XP_020920163.1, voltage-dependent L-type calcium channel subunit alpha-1S in Sus scrofa

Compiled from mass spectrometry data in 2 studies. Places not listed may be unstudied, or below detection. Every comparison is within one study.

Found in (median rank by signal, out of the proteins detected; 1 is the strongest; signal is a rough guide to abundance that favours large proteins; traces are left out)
  skeletal muscle (upper arm) — no. 640 of 1600 (1 study)
  triceps brachii muscle — no. 520 of 950 (1 study)
  skeletal muscle (thigh) — no. 700 of 1700 (1 study)
  biceps femoris muscle — no. 540 of 910 (1 study)
  skeletal muscle — no. 1100 of 2100 (1 study)

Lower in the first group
  skeletal muscle of domestic pigs; DMD exon 52 deletion vs wild type, 4 months old: 1.6-fold (n=4)